Title: SRP68 (Signal recognition particle subunit SRP68) in Bos taurus

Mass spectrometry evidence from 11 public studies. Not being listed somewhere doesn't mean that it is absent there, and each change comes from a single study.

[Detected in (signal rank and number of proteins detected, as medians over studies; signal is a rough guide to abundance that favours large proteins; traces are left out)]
- submandibular gland: no. 220 of 3100 (1 study)
- kidney: no. 890 of 5200 (1 study)
- anterior pituitary: no. 940 of 3800 (1 study)
- MDBK cells: no. 880 of 3100 (1 study)
- MDBK cells (Bos taurus with Caprine alphaherpesvirus 1): no. 930 of 3100 (1 study)
- arcuate nucleus: no. 1100 of 4300 (1 study)
- blastocyst: no. 950 of 2200 (2 studies, 580 to 1300)
- testis: no. 1500 of 4400 (1 study)
- granulosa cells: no. 1600 of 4100 (1 study)
- cumulus cells: no. 1200 of 2100 (1 study)
- rumen epithelium: no. 1400 of 3000 (1 study)